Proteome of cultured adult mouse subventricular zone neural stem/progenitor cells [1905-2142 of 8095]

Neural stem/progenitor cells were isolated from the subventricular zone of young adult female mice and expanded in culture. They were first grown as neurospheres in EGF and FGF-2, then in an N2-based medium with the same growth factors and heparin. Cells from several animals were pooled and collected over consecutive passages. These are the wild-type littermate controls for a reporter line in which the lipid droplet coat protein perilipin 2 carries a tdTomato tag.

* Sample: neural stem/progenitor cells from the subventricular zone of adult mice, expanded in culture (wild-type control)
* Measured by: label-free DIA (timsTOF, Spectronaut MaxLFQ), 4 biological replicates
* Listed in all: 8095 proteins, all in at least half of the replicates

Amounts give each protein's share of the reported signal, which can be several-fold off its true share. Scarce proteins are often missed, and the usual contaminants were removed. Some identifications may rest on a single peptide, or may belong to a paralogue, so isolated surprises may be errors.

1905. Me2 [Q99KE1]	86 ppm
1906. Klc2 [O88448]	86 ppm
1907. Stag1 [Q9D3E6]	86 ppm
1908. Lrch2 [Q3UMG5]	86 ppm
1909. Ivd [Q9JHI5]	86 ppm
1910. Dus3l [Q91XI1]	86 ppm
1911. Afdn [Q9QZQ1]	86 ppm
1912. Dcaf1 [Q80TR8]	86 ppm
1913. Fam3c [Q91VU0]	86 ppm
1914. Alad [P10518]	86 ppm
1915. Ctnnd2 [O35927]	86 ppm
1916. Wdr12 [Q9JJA4]	86 ppm
1917. Luc7l3 [Q5SUF2]	85 ppm
1918. Xab2 [Q9DCD2]	85 ppm
1919. Arf5 [P84084]	85 ppm
1920. Mrps6 [P58064]	85 ppm
1921. Fkbp8 [O35465]	85 ppm
1922. Strip1 [Q8C079]	85 ppm
1923. Ppp3ca [P63328]	85 ppm
1924. Ubr7 [Q8BU04]	85 ppm
1925. Hells [Q60848]	85 ppm
1926. Add3 [Q9QYB5]	85 ppm
1927. Septin10 [Q8C650]	85 ppm
1928. Ndufs4 [Q9CXZ1]	84 ppm
1929. Mthfd2 [P18155]	84 ppm
1930. Psmg1 [Q9JK23]	84 ppm
1931. Mrpl45 [Q9D0Q7]	84 ppm
1932. Unc119b [Q8C4B4]	84 ppm
1933. Dmd [P11531]	84 ppm
1934. Enoph1 [Q8BGB7]	84 ppm
1935. Urod [P70697]	84 ppm
1936. Ubfd1 [Q78JW9]	84 ppm
1937. Mfn1 [Q811U4]	84 ppm
1938. Ppm1b [P36993]	84 ppm
1939. Clpb [Q60649]	84 ppm
1940. Atp1b3 [P97370]	84 ppm
1941. Psmd14 [O35593]	84 ppm
1942. Cbl [P22682]	84 ppm
1943. Osgep [Q8BWU5]	84 ppm
1944. Myo9b [Q9QY06]	84 ppm
1945. Smarcad1 [Q04692]	84 ppm
1946. Mtr [A6H5Y3]	84 ppm
1947. Afg2a [Q3UMC0]	84 ppm
1948. Map1b [P14873]	83 ppm
1949. Sardh [Q99LB7]	83 ppm
1950. Gnai3 [Q9DC51]	83 ppm
1951. Prpf31 [Q8CCF0]	83 ppm
1952. Rbm28 [Q8CGC6]	83 ppm
1953. Scarb2 [O35114]	83 ppm
1954. Gusb [P12265]	83 ppm
1955. Fmnl2 [A2APV2]	83 ppm
1956. Atox1 [O08997]	83 ppm
1957. Cd44 [P15379]	83 ppm
1958. Arfgap1 [Q9EPJ9]	83 ppm
1959. Dynll1 [P63168]	83 ppm
1960. Ube2t [Q9CQ37]	83 ppm
1961. Mpdz [Q8VBX6]	83 ppm
1962. Washc4 [Q3UMB9]	83 ppm
1963. Lpcat1 [Q3TFD2]	83 ppm
1964. Mtmr2 [Q9Z2D1]	83 ppm
1965. Vrk1 [Q80X41]	83 ppm
1966. Dis3l2 [Q8CI75]	83 ppm
1967. Atg3 [Q9CPX6]	83 ppm
1968. Oxsr1 [Q6P9R2]	83 ppm
1969. Obsl1 [D3YYU8]	82 ppm
1970. Vps45 [P97390]	82 ppm
1971. Nhlrc2 [Q8BZW8]	82 ppm
1972. Pgm2 [Q7TSV4]	82 ppm
1973. Nampt [Q99KQ4]	82 ppm
1974. Cyp20a1 [Q8BKE6]	82 ppm
1975. Tfip11 [Q9ERA6]	82 ppm
1976. Tom1l2 [Q5SRX1]	82 ppm
1977. Igfbp3 [P47878]	82 ppm
1978. Klc4 [Q9DBS5]	82 ppm
1979. P2rx7 [Q9Z1M0]	82 ppm
1980. Diaph1 [O08808]	82 ppm
1981. Tkfc [Q8VC30]	82 ppm
1982. Ppp1r10 [Q80W00]	82 ppm
1983. Scpep1 [Q920A5]	82 ppm
1984. Yes1 [Q04736]	82 ppm
1985. Atg7 [Q9D906]	82 ppm
1986. Elmo2 [Q8BHL5]	82 ppm
1987. Crip2 [Q9DCT8]	81 ppm
1988. Htt [P42859]	81 ppm
1989. Cpsf6 [Q6NVF9]	81 ppm
1990. Lig3 [P97386]	81 ppm
1991. Ovca2 [Q9D7E3]	81 ppm
1992. Sdhc [Q9CZB0]	81 ppm
1993. Rhoc [Q62159]	81 ppm
1994. Necap2 [Q9D1J1]	81 ppm
1995. Apaf1 [O88879]	81 ppm
1996. Phf5a [P83870]	81 ppm
1997. Zc3h15 [Q3TIV5]	81 ppm
1998. Gtf3c4 [Q8BMQ2]	81 ppm
1999. Las1l [A2BE28]	80 ppm
2000. Rpap3 [Q9D706]	80 ppm
2001. Sfxn5 [Q925N0]	80 ppm
2002. Ppp3r1 [Q63810]	80 ppm
2003. Agfg1 [Q8K2K6]	80 ppm
2004. Sec16a [E9QAT4]	80 ppm
2005. Srpk2 [O54781]	80 ppm
2006. Mbnl1 [Q9JKP5]	80 ppm
2007. Gng12 [Q9DAS9]	80 ppm
2008. Nutf2 [P61971]	80 ppm
2009. Sh3glb2 [Q8R3V5]	80 ppm
2010. Adam10 [O35598]	80 ppm
2011. Ckap2 [Q3V1H1]	79 ppm
2012. Sall3 [Q62255]	79 ppm
2013. Pus7 [Q91VU7]	79 ppm
2014. Tubgcp2 [Q921G8]	79 ppm
2015. Nras [P08556]	79 ppm
2016. Mpi [Q924M7]	79 ppm
2017. Mdp1 [Q9D967]	79 ppm
2018. Thumpd2 [Q9CZB3]	79 ppm
2019. Psme2 [P97372]	79 ppm
2020. Dcaf8 [Q8N7N5]	79 ppm
2021. Slfn9 [B1ARD6]	79 ppm
2022. Dtna [Q9D2N4]	79 ppm
2023. Zcchc8 [Q9CYA6]	79 ppm
2024. Srgap1 [Q91Z69]	79 ppm
2025. Ube2z [Q3UE37]	79 ppm
2026. Jpt1 [P97825]	79 ppm
2027. Lsm12 [Q9D0R8]	79 ppm
2028. Washc2 [Q6PGL7]	78 ppm
2029. Dnph1 [Q80VJ3]	78 ppm
2030. Abhd6 [Q8R2Y0]	78 ppm
2031. Ddx25 [Q9QY15]	78 ppm
2032. Gga1 [Q8R0H9]	78 ppm
2033. Setd3 [Q91WC0]	78 ppm
2034. Pdhx [Q8BKZ9]	78 ppm
2035. Poglut1 [Q8BYB9]	78 ppm
2036. Pakap [O54931]	78 ppm
2037. Csnk2a2 [O54833]	78 ppm
2038. Wdhd1 [P59328]	78 ppm
2039. Smpd4 [Q6ZPR5]	78 ppm
2040. Ctr9 [Q62018]	78 ppm
2041. Mri1 [Q9CQT1]	78 ppm
2042. Hgs [Q99LI8]	78 ppm
2043. Acad8 [Q9D7B6]	78 ppm
2044. Sin3a [Q60520]	78 ppm
2045. Ddi2 [A2ADY9]	78 ppm
2046. Ptprs [B0V2N1]	78 ppm
2047. Cdk5rap3 [Q99LM2]	77 ppm
2048. Rfc1 [P35601]	77 ppm
2049. Rps6ka3 [P18654]	77 ppm
2050. Rae1 [Q8C570]	77 ppm
2051. Dync2h1 [Q45VK7]	77 ppm
2052. Fkbp5 [Q64378]	77 ppm
2053. Sec61a1 [P61620]	77 ppm
2054. Prim1 [P20664]	77 ppm
2055. Gyg1 [Q9R062]	77 ppm
2056. Mad2l1 [Q9Z1B5]	77 ppm
2057. Epm2aip1 [Q8VEH5]	77 ppm
2058. Rbm8a [Q9CWZ3]	77 ppm
2059. Prpsap1 [Q9D0M1]	77 ppm
2060. Dnajc10 [Q9DC23]	77 ppm
2061. Wdr11 [Q8K1X1]	76 ppm
2062. Stau1 [Q9Z108]	76 ppm
2063. Prc1 [Q99K43]	76 ppm
2064. Dnaja3 [Q99M87]	76 ppm
2065. Degs1 [O09005]	76 ppm
2066. Agrn [A2ASQ1]	76 ppm
2067. Ehmt2 [Q9Z148]	76 ppm
2068. Anxa2 [P07356]	76 ppm
2069. Rfc5 [Q9D0F6]	76 ppm
2070. Emc3 [Q99KI3]	76 ppm
2071. Ckm [P07310]	76 ppm
2072. Prpf3 [Q922U1]	76 ppm
2073. Gnpda1 [O88958]	76 ppm
2074. Eif2b5 [Q8CHW4]	76 ppm
2075. Cwc22 [Q8C5N3]	76 ppm
2076. Rbm26 [Q6NZN0]	76 ppm
2077. Dhcr7 [O88455]	76 ppm
2078. Tsg101 [Q61187]	76 ppm
2079. Naxd [Q9CZ42]	76 ppm
2080. Arhgap17 [Q3UIA2]	76 ppm
2081. Pxn [Q8VI36]	76 ppm
2082. Rdh11 [Q9QYF1]	75 ppm
2083. Elmo1 [Q8BPU7]	75 ppm
2084. Ndufb8 [Q9D6J5]	75 ppm
2085. Pum1 [Q80U78]	75 ppm
2086. Cnpy3 [Q9DAU1]	75 ppm
2087. Stam [P70297]	75 ppm
2088. Abi1 [Q8CBW3]	75 ppm
2089. Napg [Q9CWZ7]	75 ppm
2090. Bckdha [P50136]	75 ppm
2091. Pycr2 [Q922Q4]	75 ppm
2092. Smap1 [Q91VZ6]	75 ppm
2093. Adgrg1 [Q8K209]	75 ppm
2094. Gabpa [Q00422]	74 ppm
2095. Sarm1 [Q6PDS3]	74 ppm
2096. Ptgr3 [Q8BGC4]	74 ppm
2097. Zpr1 [Q62384]	74 ppm
2098. Lamtor1 [Q9CQ22]	74 ppm
2099. Prim2 [P33610]	74 ppm
2100. Rab5b [P61021]	74 ppm
2101. Fbn2 [Q61555]	74 ppm
2102. Nup35 [Q8R4R6]	74 ppm
2103. Chordc1 [Q9D1P4]	74 ppm
2104. Zw10 [O54692]	74 ppm
2105. Supv3l1 [Q80YD1]	74 ppm
2106. Aldh4a1 [Q8CHT0]	74 ppm
2107. Snx17 [Q8BVL3]	74 ppm
2108. Slc25a1 [Q8JZU2]	74 ppm
2109. Fam114a2 [Q8VE88]	73 ppm
2110. Eps8 [Q08509]	73 ppm
2111. Tmem35a [Q9D328]	73 ppm
2112. Mre11 [Q61216]	73 ppm
2113. Ago1 [Q8CJG1]	73 ppm
2114. Slc27a4 [Q91VE0]	73 ppm
2115. Fyn [P39688]	73 ppm
2116. Ube2r2 [Q6ZWZ2]	73 ppm
2117. Znf219 [Q6IQX8]	73 ppm
2118. Dbt [P53395]	73 ppm
2119. Kif21b [Q9QXL1]	73 ppm
2120. Tubgcp3 [P58854]	73 ppm
2121. Iah1 [Q9DB29]	73 ppm
2122. Plxna1 [P70206]	73 ppm
2123. Brox [Q8K2Q7]	73 ppm
2124. Kif3a [P28741]	73 ppm
2125. Ethe1 [Q9DCM0]	73 ppm
2126. Cisd1 [Q91WS0]	73 ppm
2127. Hspa13 [Q8BM72]	73 ppm
2128. Nelfb [Q8C4Y3]	73 ppm
2129. Acy1 [Q99JW2]	73 ppm
2130. Rps29 [P62274]	72 ppm
2131. Exosc6 [Q8BTW3]	72 ppm
2132. Isca2 [Q9DCB8]	72 ppm
2133. Mrpl46 [Q9EQI8]	72 ppm
2134. Rab9a [Q9R0M6]	72 ppm
2135. Afg3l2 [Q8JZQ2]	72 ppm
2136. Ublcp1 [Q8BGR9]	72 ppm
2137. Dennd4c [A6H8H2]	72 ppm
2138. Msra [Q9D6Y7]	72 ppm
2139. Ep300 [B2RWS6]	72 ppm
2140. Eif1b [Q9CXU9]	72 ppm
2141. Appl2 [Q8K3G9]	72 ppm
2142. Amph [Q7TQF7]	72 ppm